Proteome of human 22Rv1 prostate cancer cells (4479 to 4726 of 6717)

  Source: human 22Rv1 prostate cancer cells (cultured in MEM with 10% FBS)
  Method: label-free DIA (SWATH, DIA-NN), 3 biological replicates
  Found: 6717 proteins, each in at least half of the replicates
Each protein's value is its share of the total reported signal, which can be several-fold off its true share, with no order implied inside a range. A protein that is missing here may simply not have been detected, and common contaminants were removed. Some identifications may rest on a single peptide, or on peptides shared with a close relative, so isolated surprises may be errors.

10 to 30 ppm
symbol	protein
ACTMAP	Actin maturation protease
ADD3	Gamma-adducin
ADIRF	Adipogenesis regulatory factor
AFG2B	ATPase family gene 2 protein homolog B
ALG6	Dolichyl pyrophosphate Man9GlcNAc2 alpha-1,3-glucosyltransferase
ANAPC2	Anaphase-promoting complex subunit 2
ANKRD17	Ankyrin repeat domain-containing protein 17
ARB2A	Cotranscriptional regulator ARB2A
ARID1B	AT-rich interactive domain-containing protein 1B
ARMC9	LisH domain-containing protein ARMC9
ARRB2	Beta-arrestin-2
AS3MT	Arsenite methyltransferase
ASB9	Ankyrin repeat and SOCS box protein 9
ATP11C	Phospholipid-transporting ATPase IG
BAG3	BAG family molecular chaperone regulator 3
BCHE	Cholinesterase
BECN1	Beclin-1
BLTP3B	Bridge-like lipid transfer protein family member 3B
BNIP3	BCL2/adenovirus E1B 19 kDa protein-interacting protein 3
BSCL2	Seipin
C1orf52	UPF0690 protein C1orf52
C2orf49	Ashwin
CAMK2B	Calcium/calmodulin-dependent protein kinase type II subunit beta
CARD19	Caspase recruitment domain-containing protein 19
CCDC93	Coiled-coil domain-containing protein 93
CCNY	Cyclin-Y
CDC20	Cell division cycle protein 20 homolog
CDC34	Ubiquitin-conjugating enzyme E2 R1
CDC45	Cell division control protein 45 homolog
CDCP1	CUB domain-containing protein 1
CDH3	Cadherin-3
CDK12	Cyclin-dependent kinase 12
CDK16	Cyclin-dependent kinase 16
CEP192	Centrosomal protein of 192 kDa
CHMP6	Charged multivesicular body protein 6
CIP2A	Protein CIP2A
CLCN2	Chloride channel protein 2
CLDND1	Claudin domain-containing protein 1
CNOT6L	CCR4-NOT transcription complex subunit 6-like
COQ4	Ubiquinone biosynthesis protein COQ4 homolog, mitochondrial
CTBS	Di-N-acetylchitobiase
CXADR	Coxsackievirus and adenovirus receptor
CYTH2	Cytohesin-2
DCAF16	DDB1- and CUL4-associated factor 16
DCTN6	Dynactin subunit 6
DDR1	Epithelial discoidin domain-containing receptor 1
DDX55	ATP-dependent RNA helicase DDX55
DENND4B	DENN domain-containing protein 4B
DENND4C	DENN domain-containing protein 4C
DHX57	Putative ATP-dependent RNA helicase DHX57
DIAPH2	Protein diaphanous homolog 2
DNAH9	Dynein axonemal heavy chain 9
DNAJB14	DnaJ homolog subfamily B member 14
DVL2	Segment polarity protein dishevelled homolog DVL-2
DYNC2H1	Cytoplasmic dynein 2 heavy chain 1
EED	Polycomb protein EED
EFNA1	Ephrin-A1
EHMT1	Histone-lysine N-methyltransferase EHMT1
ELOA	Elongin-A
EMC4	ER membrane protein complex subunit 4
EPB41L1	Band 4.1-like protein 1
ERC1	ELKS/Rab6-interacting/CAST family member 1
ERLEC1	Endoplasmic reticulum lectin 1
FAAH	Fatty-acid amide hydrolase 1
FAM32A	Protein FAM32A
FAR1	Fatty acyl-CoA reductase 1
FOXK2	Forkhead box protein K2
FSAF1	40S small subunit processome assembly factor 1
GAS2	Growth arrest-specific protein 2
GMEB2	Glucocorticoid modulatory element-binding protein 2
GNG5	Guanine nucleotide-binding protein G(I)/G(S)/G(O) subunit gamma-5
GOLIM4	Golgi integral membrane protein 4
GPAT4	Glycerol-3-phosphate acyltransferase 4
GPS2	G protein pathway suppressor 2
GPX4	Phospholipid hydroperoxide glutathione peroxidase GPX4
GSN	Gelsolin
GUCY1A2	Guanylate cyclase soluble subunit alpha-2
H6PD	GDH/6PGL endoplasmic bifunctional protein
HDDC2	5'-deoxynucleotidase HDDC2
HELZ2	3'-5' exoribonuclease HELZ2
HEMK2	Methyltransferase HEMK2
HIF1AN	Hypoxia-inducible factor 1-alpha inhibitor
HLCS	Biotin--protein ligase
HOOK3	Protein Hook homolog 3
HS2ST1	Heparan sulfate 2-O-sulfotransferase 1
HSD3B7	3 beta-hydroxysteroid dehydrogenase type 7
IDUA	Alpha-L-iduronidase
IKBKB	Inhibitor of nuclear factor kappa-B kinase subunit beta
INTS12	Integrator complex subunit 12
INTS6	Integrator complex subunit 6
IQGAP2	Ras GTPase-activating-like protein IQGAP2
IQSEC1	IQ motif and SEC7 domain-containing protein 1
IRF2BP1	Interferon regulatory factor 2-binding protein 1
ITFG1	T-cell immunomodulatory protein
ITSN2	Intersectin-2
JPT1	Jupiter microtubule associated homolog 1
JPT2	Jupiter microtubule associated homolog 2
KATNB1	Katanin p80 WD40 repeat-containing subunit B1
KDELR1	ER lumen protein-retaining receptor 1
KDF1	Keratinocyte differentiation factor 1
KIDINS220	Kinase D-interacting substrate of 220 kDa
KIF2C	Kinesin-like protein KIF2C
KIF3A	Kinesin-like protein KIF3A
KLC4	Kinesin light chain 4
KTI12	Protein KTI12 homolog
LDLR	Low-density lipoprotein receptor
LENG9	Leukocyte receptor cluster member 9
LGMN	Legumain
LRRC8A	Volume-regulated anion channel subunit LRRC8A
LTV1	Protein LTV1 homolog
MAPK4	Mitogen-activated protein kinase 4
MEAF6	Chromatin modification-related protein MEAF6
MED18	Mediator of RNA polymerase II transcription subunit 18
METTL9	Protein-L-histidine N-pros-methyltransferase
MFSD1	Lysosomal dipeptide transporter MFSD1
MFSD10	Major facilitator superfamily domain-containing protein 10
MFSD5	Molybdate-anion transporter
MICALL1	MICAL-like protein 1
MNAT1	CDK-activating kinase assembly factor MAT1
MSTO1	Protein misato homolog 1
MT-ND5	NADH-ubiquinone oxidoreductase chain 5
MTMR2	Phosphatidylinositol-3,5-bisphosphate 3-phosphatase MTMR2
MYD88	Myeloid differentiation primary response protein MyD88
MYO5C	Unconventional myosin-Vc
MYOF	Myoferlin
NBEAL2	Neurobeachin-like protein 2
NCAPD3	Condensin-2 complex subunit D3
NCOR1	Nuclear receptor corepressor 1
NDUFAF6	NADH dehydrogenase (ubiquinone) complex I, assembly factor 6
NECTIN1	Nectin-1
NGDN	Neuroguidin
NISCH	Nischarin
NKIRAS2	NF-kappa-B inhibitor-interacting Ras-like protein 2
NRBP2	Nuclear receptor-binding protein 2
NSMCE2	E3 SUMO-protein ligase NSE2
NSMCE3	Non-structural maintenance of chromosomes element 3 homolog
NUDT8	Mitochondrial coenzyme A diphosphatase NUDT8
P3H4	Endoplasmic reticulum protein SC65
PANK2	Pantothenate kinase 2, mitochondrial
PARL	Presenilin-associated rhomboid-like protein, mitochondrial
PARVA	Alpha-parvin
PDLIM7	PDZ and LIM domain protein 7
PFKFB4	6-phosphofructo-2-kinase/fructose-2,6-bisphosphatase 4
PGK2	Phosphoglycerate kinase 2
PHLDA2	Pleckstrin homology-like domain family A member 2
PIK3R1	Phosphatidylinositol 3-kinase regulatory subunit alpha
PIK3R2	Phosphatidylinositol 3-kinase regulatory subunit beta
PISD	Phosphatidylserine decarboxylase proenzyme, mitochondrial
PKP4	Plakophilin-4
PML	Protein PML
POLE2	DNA polymerase epsilon subunit 2
POLG	DNA polymerase subunit gamma-1
POMK	Protein O-mannose kinase
PPM1F	Protein phosphatase 1F
PPM1H	Protein phosphatase 1H
PPP2R2D	Serine/threonine-protein phosphatase 2A 55 kDa regulatory subunit B delta isoform
PRC1	Protein regulator of cytokinesis 1
PREPL	Prolyl endopeptidase-like
PRKAB1	5'-AMP-activated protein kinase subunit beta-1
PTCD2	Pentatricopeptide repeat-containing protein 2, mitochondrial
PTGFRN	Prostaglandin F2 receptor negative regulator
PTPRB	Receptor-type tyrosine-protein phosphatase beta
PUDP	Pseudouridine-5'-phosphatase
PUM2	Pumilio homolog 2
RAB12	Ras-related protein Rab-12
RABEP1	Rab GTPase-binding effector protein 1
RABGEF1	Rab5 GDP/GTP exchange factor
RABL6	Rab-like protein 6
RAD50	DNA repair protein RAD50
RAD9A	Cell cycle checkpoint control protein RAD9A
RALBP1	RalA-binding protein 1
RAP2C	Ras-related protein Rap-2c
RASSF3	Ras association domain-containing protein 3
RBPMS	RNA-binding protein with multiple splicing
RICTOR	Rapamycin-insensitive companion of mTOR
RIPK2	Receptor-interacting serine/threonine-protein kinase 2
RNASEH2B	Ribonuclease H2 subunit B
RNF149	E3 ubiquitin-protein ligase RNF149
RNF213	E3 ubiquitin-protein ligase RNF213
ROBO1	Roundabout homolog 1
RPAP1	RNA polymerase II-associated protein 1
RPTOR	Regulatory-associated protein of mTOR
RSBN1L	Lysine-specific demethylase RSBN1L
RUFY2	RUN and FYVE domain-containing protein 2
SCFD2	Sec1 family domain-containing protein 2
SCML2	Sex comb on midleg-like protein 2
SDF2	Stromal cell-derived factor 2
SEZ6L2	Seizure 6-like protein 2
SF3B5	Splicing factor 3B subunit 5
SKIC2	Superkiller complex protein 2
SLC25A29	Mitochondrial basic amino acids transporter
SLC25A32	Solute carrier family 25 member 32
SLC37A3	Sugar phosphate exchanger 3
SLC39A14	Metal cation symporter ZIP14
SNCG	Gamma-synuclein
SNX7	Sorting nexin-7
SORBS3	Vinexin
SPG21	Maspardin
SPOUT1	28S rRNA (uridine-N(3))-methyltransferase
SPRYD3	SPRY domain-containing protein 3
STAT5B	Signal transducer and activator of transcription 5B
STBD1	Starch-binding domain-containing protein 1
STK38	Serine/threonine-protein kinase 38
SUGP1	SURP and G-patch domain-containing protein 1
SYNGR1	Synaptogyrin-1
SYNGR3	Synaptogyrin-3
TAF5	Transcription initiation factor TFIID subunit 5
TAF6L	TAF6-like RNA polymerase II p300/CBP-associated factor-associated factor 65 kDa subunit 6L
TANC1	Protein TANC1
TARBP1	tRNA (guanosine(18)-2'-O)-methyltransferase TARBP1
TBC1D10B	TBC1 domain family member 10B
TGFBRAP1	Transforming growth factor-beta receptor-associated protein 1
TIMELESS	Protein timeless homolog
TIMM17A	Mitochondrial import inner membrane translocase subunit Tim17-A
TJP1	Tight junction protein 1
TMEM101	Transmembrane protein 101
TMEM120A	Transmembrane protein 120A
TMEM168	Transmembrane protein 168
TMEM230	Transmembrane protein 230
TOP2B	DNA topoisomerase 2-beta
TOP3B	DNA topoisomerase 3-beta-1
TRABD	TraB domain-containing protein
TRADD	Tumor necrosis factor receptor type 1-associated DEATH domain protein
TRAPPC9	Trafficking protein particle complex subunit 9
TRIM11	E3 ubiquitin-protein ligase TRIM11
TRIM3	Tripartite motif-containing protein 3
TRIM56	E3 ubiquitin-protein ligase TRIM56
TSPYL1	Testis-specific Y-encoded-like protein 1
TSR2	Pre-rRNA-processing protein TSR2 homolog
URB1	Nucleolar pre-ribosomal-associated protein 1
VPS13C	Intermembrane lipid transfer protein VPS13C
VPS8	Vacuolar protein sorting-associated protein 8 homolog
WDR45B	WD repeat domain phosphoinositide-interacting protein 3
WDR76	WD repeat-containing protein 76
WTAP	Pre-mRNA-splicing regulator WTAP
XIAP	E3 ubiquitin-protein ligase XIAP
XPC	DNA repair protein complementing XP-C cells
XPO4	Exportin-4
YEATS4	YEATS domain-containing protein 4
YIF1B	Protein YIF1B
YIPF6	Protein YIPF6
ZBTB8OS	Protein archease
ZCRB1	Zinc finger CCHC-type and RNA-binding motif-containing protein 1
ZFTRAF1	Zinc finger TRAF-type-containing protein 1
ZNF687	Zinc finger protein 687
ZNHIT2	Zinc finger HIT domain-containing protein 2
ZSWIM8	Zinc finger SWIM domain-containing protein 8
ZYG11B	Protein zyg-11 homolog B